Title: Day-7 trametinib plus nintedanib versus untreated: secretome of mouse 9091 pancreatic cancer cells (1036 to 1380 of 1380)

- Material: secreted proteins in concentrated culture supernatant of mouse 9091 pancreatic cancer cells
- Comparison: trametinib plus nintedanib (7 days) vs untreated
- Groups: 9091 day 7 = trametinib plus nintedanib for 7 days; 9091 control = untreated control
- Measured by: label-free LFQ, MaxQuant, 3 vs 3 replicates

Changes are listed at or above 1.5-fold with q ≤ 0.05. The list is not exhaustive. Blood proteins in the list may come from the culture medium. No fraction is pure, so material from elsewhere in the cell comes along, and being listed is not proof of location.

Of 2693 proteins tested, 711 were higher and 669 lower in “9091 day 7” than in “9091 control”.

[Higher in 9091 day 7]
Gene	Protein	Factor	Consistent replicates	q
Hspa2	Heat shock-related 70 kDa protein 2	1.9-fold	3/3	0.0009
Arfgap3	ADP-ribosylation factor GTPase-activating protein 3	1.9-fold	3/3	0.01
Cyb5a	Cytochrome b5	1.9-fold	3/3	0.0007
Ptgr1	Prostaglandin reductase 1	1.9-fold	3/3	0.0003
Atp6v1b2	V-type proton ATPase subunit B, brain isoform	1.9-fold	3/3	0.0005
Pnp	Purine nucleoside phosphorylase	1.9-fold	3/3	0.0004
Nup98	Nuclear pore complex protein Nup98-Nup96	1.9-fold	3/3	0.001
Pcdhgc3	Protocadherin gamma-C3	1.9-fold	3/3	0.001
Prdx2	Peroxiredoxin-2	1.9-fold	3/3	0.0001
Uba3	NEDD8-activating enzyme E1 catalytic subunit	1.9-fold	3/3	0.0006
Pdlim2	PDZ and LIM domain protein 2	1.9-fold	3/3	0.0005
Rnase4	Ribonuclease 4	1.9-fold	3/3	0.0001
Psme1	Proteasome activator complex subunit 1	1.9-fold	3/3	5e-05
Crip2	Cysteine-rich protein 2	1.9-fold	3/3	0.0002
Ddah1	N(G),N(G)-dimethylarginine dimethylaminohydrolase 1	1.8-fold	3/3	0.006
Snrpd3	Small nuclear ribonucleoprotein Sm D3	1.8-fold	3/3	0.003
Twf2	Twinfilin-2	1.8-fold	3/3	0.002
Nedd8	Ubiquitin-like protein NEDD8	1.8-fold	3/3	0.003
Lnpep	Leucyl-cystinyl aminopeptidase	1.8-fold	3/3	0.0003
Sub1	Activated RNA polymerase II transcriptional coactivator p15	1.8-fold	3/3	0.02
Arf4	ADP-ribosylation factor 4	1.8-fold	3/3	0.0006
Ptk7	Inactive tyrosine-protein kinase 7	1.8-fold	3/3	0.0009
Inpp1	Inositol polyphosphate 1-phosphatase	1.8-fold	3/3	0.007
Mt1	Metallothionein-1	1.8-fold	3/3	0.005
Casp6	Caspase-6	1.8-fold	3/3	0.003
Hnrnpa2b1	Heterogeneous nuclear ribonucleoproteins A2/B1	1.8-fold	3/3	0.0007
Ppm1g	Protein phosphatase 1G	1.8-fold	3/3	0.0009
Zbtb8os	Protein archease	1.8-fold	3/3	0.0006
Thtpa	Thiamine-triphosphatase	1.8-fold	3/3	0.003
Gsk3b	Glycogen synthase kinase-3 beta	1.8-fold	3/3	0.02
Arcn1	Coatomer subunit delta	1.8-fold	3/3	9e-05
Pafah1b3	Platelet-activating factor acetylhydrolase IB subunit alpha1	1.8-fold	3/3	0.002
Pgm3	Phosphoacetylglucosamine mutase	1.8-fold	3/3	0.007
Cat	Catalase	1.8-fold	3/3	0.004
Pawr	PRKC apoptosis WT1 regulator protein	1.8-fold	3/3	0.0008
Snap29	Synaptosomal-associated protein 29	1.8-fold	3/3	0.02
Cd14	Monocyte differentiation antigen CD14	1.8-fold	3/3	0.0004
Cpq	Carboxypeptidase Q	1.8-fold	3/3	0.0007
Dynlt3	Dynein light chain Tctex-type 3	1.8-fold	3/3	0.01
Chst12	Carbohydrate sulfotransferase 12	1.8-fold	3/3	0.03
Fkbp3	Peptidyl-prolyl cis-trans isomerase FKBP3	1.8-fold	3/3	0.0002
Cdkn2c	Cyclin-dependent kinase 4 inhibitor C	1.8-fold	3/3	0.04
Sirt5	NAD-dependent protein deacylase sirtuin-5, mitochondrial	1.8-fold	3/3	0.008
Lsm3	U6 snRNA-associated Sm-like protein LSm3	1.8-fold	3/3	0.004
Lamtor5	Ragulator complex protein LAMTOR5	1.8-fold	3/3	0.0005
Acyp2	Acylphosphatase-2	1.8-fold	3/3	0.004
Egfr	Epidermal growth factor receptor	1.8-fold	3/3	0.001
Lims1	LIM and senescent cell antigen-like-containing domain protein 1	1.8-fold	3/3	0.003
Ubqln2	Ubiquilin-2	1.8-fold	3/3	0.0007
Abracl	Costars family protein ABRACL	1.8-fold	3/3	0.001
Ahnak2		1.8-fold	3/3	0.004
Pcbd1	Pterin-4-alpha-carbinolamine dehydratase	1.8-fold	3/3	0.001
Got2	Aspartate aminotransferase, mitochondrial	1.8-fold	3/3	0.01
Dcps	m7GpppX diphosphatase	1.8-fold	3/3	0.003
Lzic	Protein LZIC	1.8-fold	3/3	0.004
Serpinb9b	R86	1.8-fold	3/3	0.001
Tmem132a	Transmembrane protein 132A	1.8-fold	3/3	0.003
Lsm8	U6 snRNA-associated Sm-like protein LSm8	1.8-fold	3/3	0.001
Hmgn1	Non-histone chromosomal protein HMG-14	1.8-fold	3/3	0.009
Eif2b3	Translation initiation factor eIF2B subunit gamma	1.8-fold	3/3	0.009
Nono	Non-POU domain-containing octamer-binding protein	1.8-fold	3/3	0.0009
Ranbp3	Ran-binding protein 3	1.8-fold	3/3	0.02
Tax1bp3	Tax1-binding protein 3	1.7-fold	3/3	0.01
Pcdhga3	Protocadherin gamma A3	1.7-fold	3/3	0.001
Washc2	WASH complex subunit 2	1.7-fold	3/3	0.001
Spart	Spartin	1.7-fold	3/3	0.002
Lxn	Latexin	1.7-fold	3/3	0.001
Camk2g	Calcium/calmodulin-dependent protein kinase type II subunit gamma	1.7-fold	3/3	0.004
Snrpb/Snrpn	Small nuclear ribonucleoprotein-associated protein B	1.7-fold	3/3	0.009
Hnrnpc	Heterogeneous nuclear ribonucleoproteins C1/C2	1.7-fold	3/3	0.0001
Ppp1cb	Serine/threonine-protein phosphatase PP1-beta catalytic subunit	1.7-fold	3/3	0.004
Uap1l1	UDP-N-acetylhexosamine pyrophosphorylase-like protein 1	1.7-fold	3/3	0.0001
Cul2	Cullin-2	1.7-fold	3/3	0.01
Ppa2	Inorganic pyrophosphatase 2, mitochondrial	1.7-fold	3/3	0.02
RTRAF	RNA transcription, translation and transport factor protein	1.7-fold	3/3	0.01
Procr	Endothelial protein C receptor	1.7-fold	3/3	0.001
Srsf1	Serine/arginine-rich splicing factor 1	1.7-fold	3/3	0.004
Lsm4	U6 snRNA-associated Sm-like protein LSm4	1.7-fold	3/3	0.001
Osbp	Oxysterol-binding protein 1	1.7-fold	3/3	0.006
Hint2	Adenosine 5'-monophosphoramidase HINT2	1.7-fold	3/3	0.03
Mtpn	Myotrophin	1.7-fold	3/3	0.0001
Snrnp70	U1 small nuclear ribonucleoprotein 70 kDa	1.7-fold	3/3	0.003
Eftud2	116 kDa U5 small nuclear ribonucleoprotein component	1.7-fold	3/3	0.002
Cd276	CD276 antigen	1.7-fold	3/3	0.01
Cdon	Cell adhesion molecule-related/down-regulated by oncogenes	1.7-fold	3/3	0.03
Nans	N-acetylneuraminate-9-phosphate synthase	1.7-fold	3/3	0.001
Prune1	Exopolyphosphatase PRUNE1	1.7-fold	3/3	0.002
Nck1	SH2/SH3 adapter protein Nck1	1.7-fold	3/3	0.01
Cpped1	Serine/threonine-protein phosphatase CPPED1	1.7-fold	3/3	0.001
Ppme1	Protein phosphatase methylesterase 1	1.7-fold	3/3	0.03
Olfml2b	Olfactomedin-like protein 2B	1.7-fold	3/3	0.008
Csrp2	Cysteine and glycine-rich protein 2	1.7-fold	3/3	0.0001
Magohb/Magoh	Protein mago nashi homolog 2	1.7-fold	3/3	0.001
Atp6v1c1	V-type proton ATPase subunit C 1	1.7-fold	3/3	0.007
Qdpr	Dihydropteridine reductase	1.7-fold	3/3	0.0009
Copa	Coatomer subunit alpha	1.7-fold	3/3	0.0002
G6pdx	Glucose-6-phosphate 1-dehydrogenase X	1.7-fold	3/3	0.0002
Prdx6	Peroxiredoxin-6	1.7-fold	3/3	4e-05
Pdxk	Pyridoxal kinase	1.7-fold	3/3	0.0007
Snrpb2	U2 small nuclear ribonucleoprotein B''	1.7-fold	3/3	0.03
Snrpd2	Small nuclear ribonucleoprotein Sm D2	1.7-fold	3/3	0.004
Usp8	Ubiquitin carboxyl-terminal hydrolase 8	1.7-fold	3/3	0.03
Tmem119	Transmembrane protein 119	1.7-fold	3/3	0.003
Eea1	Early endosome antigen 1	1.7-fold	3/3	0.004
Hmgb2	High mobility group protein B2	1.7-fold	3/3	0.03
Kank2	KN motif and ankyrin repeat domain-containing protein 2	1.7-fold	3/3	0.002
Cpsf7	Cleavage and polyadenylation specificity factor subunit 7	1.7-fold	3/3	0.02
Prkar1a	cAMP-dependent protein kinase type I-alpha regulatory subunit	1.7-fold	3/3	0.0003
Gnpda1	Glucosamine-6-phosphate deaminase 1	1.7-fold	3/3	0.005
Tgfb2	Transforming growth factor beta-2 proprotein	1.7-fold	3/3	0.01
Bcap31	B-cell receptor-associated protein 31	1.7-fold	3/3	0.004
Blmh	Bleomycin hydrolase	1.6-fold	3/3	0.0002
Nudt2	Bis(5'-nucleosyl)-tetraphosphatase [asymmetrical]	1.6-fold	3/3	0.009
Syne1	Nesprin-1	1.6-fold	3/3	0.01
Hibch	3-hydroxyisobutyryl-CoA hydrolase, mitochondrial	1.6-fold	3/3	0.006
Gmpr2	GMP reductase 2	1.6-fold	3/3	0.03
Dpysl2	Dihydropyrimidinase-related protein 2	1.6-fold	3/3	8e-05
Nup214	Nuclear pore complex protein Nup214	1.6-fold	3/3	0.01
Ppie	Peptidyl-prolyl cis-trans isomerase E	1.6-fold	3/3	0.007
Lypla2	Acyl-protein thioesterase 2	1.6-fold	3/3	0.02
Cep104	Centrosomal protein of 104 kDa	1.6-fold	3/3	0.04
Fxn	Frataxin, mitochondrial	1.6-fold	3/3	0.04
Thumpd1	THUMP domain-containing protein 1	1.6-fold	3/3	0.02
Glmp	Glycosylated lysosomal membrane protein	1.6-fold	3/3	0.006
Ndufab1	Acyl carrier protein, mitochondrial	1.6-fold	3/3	0.006
Ublcp1	Ubiquitin-like domain-containing CTD phosphatase 1	1.6-fold	3/3	0.007
Dnpep	Aspartyl aminopeptidase	1.6-fold	3/3	0.0001
Akr1b8	Aldose reductase-related protein 2	1.6-fold	3/3	0.0008
Dlst	Dihydrolipoyllysine-residue succinyltransferase component of 2-oxoglutarate dehydrogenase complex, mitochondrial	1.6-fold	3/3	0.02
Hnrnpa3	Heterogeneous nuclear ribonucleoprotein A3	1.6-fold	3/3	0.009
Grb2	Growth factor receptor-bound protein 2	1.6-fold	3/3	0.002
Gstp1/Gstp2	Glutathione S-transferase P 1	1.6-fold	3/3	0.0003
Prmt1	Protein arginine N-methyltransferase 1	1.6-fold	3/3	0.002
Ptrhd1	Putative peptidyl-tRNA hydrolase PTRHD1	1.6-fold	3/3	0.004
Acp1	Low molecular weight phosphotyrosine protein phosphatase	1.6-fold	3/3	0.002
Copb1	Coatomer subunit beta	1.6-fold	3/3	0.004
Septin5	Septin-5	1.6-fold	3/3	0.005
Ddx39b	Spliceosome RNA helicase Ddx39b	1.6-fold	3/3	0.001
Rcn1	Reticulocalbin-1	1.6-fold	3/3	0.002
Xdh	Xanthine dehydrogenase/oxidase	1.6-fold	3/3	0.001
Ephb4	Ephrin type-B receptor 4	1.6-fold	3/3	0.004
Chmp3	Charged multivesicular body protein 3	1.6-fold	3/3	0.01
Cert1	Ceramide transfer protein	1.6-fold	3/3	0.03
Plcd1	1-phosphatidylinositol 4,5-bisphosphate phosphodiesterase delta-1	1.6-fold	3/3	0.001
Dbi	Acyl-CoA-binding protein	1.6-fold	3/3	0.004
Ifi204	Interferon-activable protein 204	1.6-fold	3/3	0.009
Sf3b5	Splicing factor 3B subunit 5	1.6-fold	3/3	0.008
Sh3kbp1	SH3 domain-containing kinase-binding protein 1	1.6-fold	3/3	0.02
Dpp3	Dipeptidyl peptidase 3	1.6-fold	3/3	0.002
Txndc17	Thioredoxin domain-containing protein 17	1.6-fold	3/3	0.0008
Ssb	Lupus La protein homolog	1.6-fold	3/3	0.006
Denr	Density-regulated protein	1.6-fold	3/3	0.01
Bag3	BAG family molecular chaperone regulator 3	1.6-fold	3/3	0.001
Rbbp4	Histone-binding protein RBBP4	1.6-fold	3/3	0.0007
Pabpn1	Polyadenylate-binding protein 2	1.6-fold	3/3	0.02
Cstb	Cystatin-B	1.6-fold	3/3	0.0003
Copz1	Coatomer subunit zeta-1	1.6-fold	3/3	0.02
Park7	Parkinson disease protein 7 homolog	1.6-fold	3/3	0.001
Lypla1	Acyl-protein thioesterase 1	1.6-fold	3/3	0.02
Apeh	Acylamino-acid-releasing enzyme	1.6-fold	3/3	0.0008
Fhl2	Four and a half LIM domains protein 2	1.6-fold	3/3	0.008
Prkaca/Prkacb	cAMP-dependent protein kinase catalytic subunit alpha	1.6-fold	3/3	0.001
Notch2	Neurogenic locus notch homolog protein 2	1.6-fold	3/3	0.008
Rad23a	UV excision repair protein RAD23 homolog A	1.6-fold	3/3	0.004
Sri	Sorcin	1.6-fold	3/3	0.005
Ube2l3	Ubiquitin-conjugating enzyme E2 L3	1.6-fold	3/3	0.001
Akr1b1	Aldo-keto reductase family 1 member B1	1.6-fold	3/3	0.0009
Ca13	Carbonic anhydrase 13	1.5-fold	3/3	0.01
Dpp7	Dipeptidyl peptidase 2	1.5-fold	3/3	0.002
Rnpep	Aminopeptidase B	1.5-fold	3/3	0.0008
Nagpa	N-acetylglucosamine-1-phosphodiester alpha-N-acetylglucosaminidase	1.5-fold	3/3	0.01
Lrpprc	Leucine-rich PPR motif-containing protein, mitochondrial	1.5-fold	3/3	0.03
Dpysl3	Dihydropyrimidinase-related protein 3	1.5-fold	3/3	0.0002
Fabp5	Fatty acid-binding protein 5	1.5-fold	3/3	0.008
Ilf2	Interleukin enhancer-binding factor 2	1.5-fold	3/3	0.003
Rrbp1	Ribosome-binding protein 1	1.5-fold	3/3	0.0008
Lsm6	U6 snRNA-associated Sm-like protein LSm6	1.5-fold	3/3	0.009
Aip	AH receptor-interacting protein	1.5-fold	3/3	0.01
Necap2	Adaptin ear-binding coat-associated protein 2	1.5-fold	3/3	0.01
Pros1	Vitamin K-dependent protein S	1.5-fold	3/3	0.006
Cthrc1	Collagen triple helix repeat-containing protein 1	1.5-fold	3/3	0.03
Dag1	Dystroglycan 1	1.5-fold	3/3	0.01
Farsb	Phenylalanine--tRNA ligase beta subunit	1.5-fold	3/3	0.001
Hmgn5	High mobility group nucleosome-binding domain-containing protein 5	1.5-fold	3/3	0.04
Sh3pxd2b	SH3 and PX domain-containing protein 2B	1.5-fold	3/3	0.01
Skic8	Superkiller complex protein 8	1.5-fold	3/3	0.02
Commd8	COMM domain-containing protein 8	1.5-fold	3/3	0.02
Cmpk1	UMP-CMP kinase	1.5-fold	3/3	0.002
Pcdh9	Protocadherin 9	1.5-fold	3/3	0.01
Mthfd1	C-1-tetrahydrofolate synthase, cytoplasmic	1.5-fold	3/3	0.005
Ufd1	Ubiquitin recognition factor in ER-associated degradation protein 1	1.5-fold	3/3	0.02
Ppp1r12a	Protein phosphatase 1 regulatory subunit 12A	1.5-fold	3/3	0.001
Gapdh	Glyceraldehyde-3-phosphate dehydrogenase	1.5-fold	3/3	0.001
Ahnak2	AHNAK nucleoprotein 2	1.5-fold	3/3	0.009
Pcdhgb6	Protocadherin gamma B6	1.5-fold	3/3	0.02
Sf3b3	Splicing factor 3B subunit 3	1.5-fold	3/3	0.002
Tpi1	Triosephosphate isomerase	1.5-fold	3/3	0.0001

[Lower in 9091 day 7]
Gene	Protein name	Factor	Consistent replicates	q
Myo1b	Unconventional myosin-Ib	1.8-fold	3/3	0.02
Mov10	Putative helicase MOV-10	1.8-fold	3/3	0.0009
Rps25	Small ribosomal subunit protein eS25	1.8-fold	3/3	0.004
Kars1	Lysine--tRNA ligase	1.8-fold	3/3	0.0002
Rangap1	Ran GTPase-activating protein 1	1.8-fold	3/3	0.001
Tubg1/Tubg2	Tubulin gamma-1 chain	1.8-fold	3/3	0.005
Rps14	Small ribosomal subunit protein uS11	1.8-fold	3/3	0.0007
Zw10	Centromere/kinetochore protein zw10 homolog	1.8-fold	2/2	0.04
Bsg	Basigin	1.8-fold	3/3	0.006
Srpk1	SRSF protein kinase 1	1.8-fold	3/3	0.04
Anxa1	Annexin A1	1.8-fold	3/3	0.002
Ltbp3	Latent-transforming growth factor beta-binding protein 3	1.8-fold	3/3	0.0004
Tpt1	Translationally-controlled tumor protein	1.8-fold	3/3	0.0002
Exoc4	Exocyst complex component 4	1.7-fold	2/2	0.01
Trim47	E3 ubiquitin-protein ligase TRIM47	1.7-fold	3/3	0.009
Idua	Alpha-L-iduronidase	1.7-fold	3/3	0.006
Csde1	Cold shock domain-containing protein E1	1.7-fold	3/3	0.02
Rps7	Small ribosomal subunit protein eS7	1.7-fold	3/3	0.0004
Caprin1	Caprin-1	1.7-fold	3/3	0.0009
Pwp1	Periodic tryptophan protein 1 homolog	1.7-fold	2/2	0.01
Nedd4l	E3 ubiquitin-protein ligase NEDD4-like	1.7-fold	3/3	0.007
Bzw2	eIF5-mimic protein 1	1.7-fold	3/3	0.003
Pbdc1	Protein PBDC1	1.7-fold	3/3	0.003
Sdcbp	Syntenin-1	1.7-fold	3/3	0.02
Crym	Ketimine reductase mu-crystallin	1.7-fold	3/3	0.002
Mia3	Transport and Golgi organization protein 1 homolog	1.7-fold	3/3	0.002
Rps15a	Small ribosomal subunit protein uS8	1.7-fold	3/3	0.0003
Por	NADPH--cytochrome P450 reductase	1.7-fold	3/3	0.005
Hspa4l	Heat shock 70 kDa protein 4L	1.7-fold	3/3	0.001
Hid1	Protein HID1	1.7-fold	3/3	0.005
Gars1	Glycine--tRNA ligase	1.7-fold	3/3	0.0001
Rps8	Small ribosomal subunit protein eS8	1.7-fold	3/3	0.003
Rps19	Small ribosomal subunit protein eS19	1.7-fold	3/3	0.001
Rps18	Small ribosomal subunit protein uS13	1.7-fold	3/3	0.0008
Snx5	Sorting nexin-5	1.7-fold	3/3	0.002
Grpel1	GrpE protein homolog 1, mitochondrial	1.7-fold	2/2	0.03
Lrp1b	Low-density lipoprotein receptor-related protein 1B	1.7-fold	3/3	0.002
Rps20	Small ribosomal subunit protein uS10	1.7-fold	3/3	0.0007
Prkcsh	Glucosidase 2 subunit beta	1.7-fold	3/3	0.001
Hectd4	HECT domain E3 ubiquitin protein ligase 4	1.7-fold	3/3	0.003
Ppm1l	Protein phosphatase 1L	1.7-fold	2/2	0.03
Tnpo3	Transportin-3	1.7-fold	3/3	0.003
Fam20b	Glycosaminoglycan xylosylkinase	1.7-fold	3/3	0.005
Gns	N-acetylglucosamine-6-sulfatase	1.7-fold	3/3	0.0005
Ero1a	ERO1-like protein alpha	1.7-fold	3/3	0.002
Ablim1	Actin-binding LIM protein 1	1.7-fold	2/2	0.02
Bag2	BAG family molecular chaperone regulator 2	1.7-fold	3/3	0.005
Xpot	Exportin-T	1.7-fold	3/3	0.01
Syncrip	Heterogeneous nuclear ribonucleoprotein Q	1.7-fold	3/3	0.0003
Nsmaf	Protein FAN	1.7-fold	3/3	0.05
Tnpo2	Transportin-2	1.7-fold	3/3	0.03
Add2	Beta-adducin	1.7-fold	3/3	0.01
Cltc	Clathrin heavy chain 1	1.7-fold	3/3	0.0001
Serbp1	SERPINE1 mRNA-binding protein 1	1.7-fold	3/3	0.0003
Sgsh	Heparan N-sulfatase	1.7-fold	3/3	0.001
Tmod3	Tropomodulin-3	1.7-fold	3/3	0.001
Canx	Calnexin	1.7-fold	3/3	0.002
Glrx3	Glutaredoxin-3	1.7-fold	3/3	0.0009
Myh9	Myosin-9	1.7-fold	3/3	7e-05
Pdlim7	PDZ and LIM domain protein 7	1.7-fold	3/3	0.006
Hmga1	High mobility group protein HMG-I/HMG-Y	1.7-fold	3/3	0.0009
Tpd52l2	Tumor protein D54	1.7-fold	3/3	0.0005
Nudc	Nuclear migration protein nudC	1.6-fold	3/3	0.0003
Fiz1	Flt3-interacting zinc finger protein 1	1.6-fold	3/3	0.006
Atp1a1	Sodium/potassium-transporting ATPase subunit alpha-1	1.6-fold	3/3	0.0009
Rab35	Ras-related protein Rab-35	1.6-fold	3/3	0.03
Pspc1	Paraspeckle component 1	1.6-fold	3/3	0.04
Rack1	Small ribosomal subunit protein RACK1	1.6-fold	3/3	0.0005
Msn	Moesin	1.6-fold	3/3	0.0007
Rpl19	Large ribosomal subunit protein eL19	1.6-fold	3/3	0.0008
Kras	GTPase KRas	1.6-fold	3/3	0.004
Tmem59	Transmembrane protein 59	1.6-fold	3/3	0.009
Ola1	Obg-like ATPase 1	1.6-fold	3/3	0.0002
Creld2	Protein disulfide isomerase Creld2	1.6-fold	3/3	0.003
Plac9	Placenta-specific protein 9	1.6-fold	3/3	0.03
Tcn2	Transcobalamin-2	1.6-fold	3/3	0.0004
Niban1	Protein Niban 1	1.6-fold	3/3	0.0004
Pdap1	28 kDa heat- and acid-stable phosphoprotein	1.6-fold	3/3	0.01
Erp29	Endoplasmic reticulum resident protein 29	1.6-fold	3/3	0.004
Aldh16a1	Aldehyde dehydrogenase family 16 member A1	1.6-fold	3/3	0.003
Nsun2	RNA cytosine C(5)-methyltransferase NSUN2	1.6-fold	3/3	0.02
Gspt1	Eukaryotic peptide chain release factor GTP-binding subunit ERF3A	1.6-fold	3/3	0.0008
Hspa5	Endoplasmic reticulum chaperone BiP	1.6-fold	3/3	0.001
Htra1	Serine protease HTRA1	1.6-fold	3/3	0.003
Rps12	Small ribosomal subunit protein eS12	1.6-fold	3/3	0.002
Naa20	N-alpha-acetyltransferase 20	1.6-fold	3/3	0.03
Tubb6	Tubulin beta-6 chain	1.6-fold	3/3	0.003
Vps25	Vacuolar protein-sorting-associated protein 25	1.6-fold	3/3	0.03
Ahnak	AHNAK nucleoprotein	1.6-fold	3/3	0.001
Nrdc	Nardilysin	1.6-fold	3/3	0.0005
Lrp1	Prolow-density lipoprotein receptor-related protein 1	1.6-fold	3/3	0.001
Eif4g1	Eukaryotic translation initiation factor 4 gamma 1	1.6-fold	3/3	0.001
Rpl34	Large ribosomal subunit protein eL34	1.6-fold	3/3	0.005
Kirrel1	Kin of IRRE-like protein 1	1.6-fold	3/3	0.002
RO60	RNA-binding protein Ro60	1.6-fold	3/3	0.02
Extl2	Exostosin-like 2	1.6-fold	3/3	0.002
Iars1	Isoleucine--tRNA ligase, cytoplasmic	1.6-fold	3/3	0.0007
Msantd2	Myb/SANT-like DNA-binding domain-containing protein 2	1.6-fold	2/2	0.04
Kif5b	Kinesin-1 heavy chain	1.6-fold	3/3	0.0007
Cmpk2	UMP-CMP kinase 2, mitochondrial	1.6-fold	3/3	0.02
Rps9	Small ribosomal subunit protein uS4	1.6-fold	3/3	0.003
Bax	Apoptosis regulator BAX	1.6-fold	3/3	0.002
Cltb	Clathrin light chain B	1.6-fold	3/3	0.001
Capns1	Calpain small subunit 1	1.6-fold	3/3	0.001
Dnajc10	DnaJ homolog subfamily C member 10	1.6-fold	3/3	0.003
Cyfip1	Cytoplasmic FMR1-interacting protein 1	1.6-fold	3/3	0.02
Itgb1	Integrin beta-1	1.6-fold	3/3	0.0009
Myl12a	Myosin, light chain 12A, regulatory, non-sarcomeric	1.6-fold	3/3	0.0006
Aga	N(4)-(beta-N-acetylglucosaminyl)-L-asparaginase	1.6-fold	3/3	0.0006
Rps11	Small ribosomal subunit protein uS17	1.6-fold	3/3	0.0006
Prim1	DNA primase small subunit	1.6-fold	2/2	0.005
Pdcd6ip	Programmed cell death 6-interacting protein	1.6-fold	3/3	0.003
Afdn	Afadin	1.6-fold	3/3	0.002
Efemp1	EGF-containing fibulin-like extracellular matrix protein 1	1.6-fold	3/3	0.004
Eif2s3x/Eif2s3y	Eukaryotic translation initiation factor 2 subunit 3, X-linked	1.5-fold	3/3	0.0007
Utrn	Utrophin	1.5-fold	3/3	0.006
Rpl26	Large ribosomal subunit protein uL24	1.5-fold	3/3	0.008
B4gat1	Beta-1,4-glucuronyltransferase 1	1.5-fold	3/3	0.01
Btd	Biotinidase	1.5-fold	3/3	0.002
Ctps1	CTP synthase 1	1.5-fold	3/3	0.004
Ube2z	Ubiquitin-conjugating enzyme E2 Z	1.5-fold	3/3	0.02
Ocln	Occludin	1.5-fold	3/3	0.02
Zc3h15	Zinc finger CCCH domain-containing protein 15	1.5-fold	3/3	0.02
Jpt1	Jupiter microtubule associated homolog 1	1.5-fold	3/3	0.004
Rpl9	Large ribosomal subunit protein uL6	1.5-fold	3/3	0.002
Mars1	Methionine--tRNA ligase, cytoplasmic	1.5-fold	3/3	0.01
Abcf1	ATP-binding cassette sub-family F member 1	1.5-fold	3/3	0.03
Ehd1	EH domain-containing protein 1	1.5-fold	3/3	0.0008
Gapvd1	GTPase-activating protein and VPS9 domain-containing protein 1	1.5-fold	3/3	0.04
Nme1	Nucleoside diphosphate kinase A	1.5-fold	3/3	0.004
Lars1	Leucine--tRNA ligase, cytoplasmic	1.5-fold	3/3	0.005
Ankfy1	Rabankyrin-5	1.5-fold	3/3	0.01
Anxa2	Annexin A2	1.5-fold	3/3	0.007
Ywhah	14-3-3 protein eta	1.5-fold	3/3	0.003
Rars1	Arginine--tRNA ligase, cytoplasmic	1.5-fold	3/3	0.002
Ube2k	Ubiquitin-conjugating enzyme E2 K	1.5-fold	3/3	0.02
Rpl36	Large ribosomal subunit protein eL36	1.5-fold	3/3	0.02
Abi1	Abl interactor 1	1.5-fold	3/3	0.02
Cpsf1	Cleavage and polyadenylation specificity factor subunit 1	1.5-fold	3/3	0.006
Mfge8	Lactadherin	1.5-fold	3/3	0.003
Rps28	Small ribosomal subunit protein eS28	1.5-fold	3/3	0.008
Eif2s1	Eukaryotic translation initiation factor 2 subunit 1	1.5-fold	3/3	0.0008
Nherf1	Na(+)/H(+) exchange regulatory cofactor NHE-RF1	1.5-fold	3/3	0.002
Eif4ebp1	Eukaryotic translation initiation factor 4E-binding protein 1	1.5-fold	3/3	0.04
Ppp2r5d	Serine/threonine-protein phosphatase 2A 56 kDa regulatory subunit	1.5-fold	3/3	0.01
Rps26	Small ribosomal subunit protein eS26	1.5-fold	3/3	0.008
Niban2	Protein Niban 2	1.5-fold	3/3	0.0005
Adsl	Adenylosuccinate lyase	1.5-fold	3/3	0.003